NADH-cytochrome b5 reductase (PLEOSDRAFT_1102329), Pleurotus ostreatus [A0A067NWK3]

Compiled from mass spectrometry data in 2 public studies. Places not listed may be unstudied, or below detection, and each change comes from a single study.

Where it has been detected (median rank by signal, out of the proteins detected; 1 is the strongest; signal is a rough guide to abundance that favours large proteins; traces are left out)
* cultured cells [#800 of 3500 (2 studies, 680 to 920)]

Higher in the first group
* Pleurotus ostreatus mycelium grown in submerged culture; xylose only vs glucose only as carbon source: 1.6x (n=2)
* Pleurotus ostreatus mycelium grown in submerged culture; 70% glucose/30% xylose vs glucose only as carbon source: 1.7x (n=2)
* Pleurotus ostreatus mycelium grown in submerged culture; 30% glucose/70% xylose vs glucose only as carbon source: 1.6x (n=2)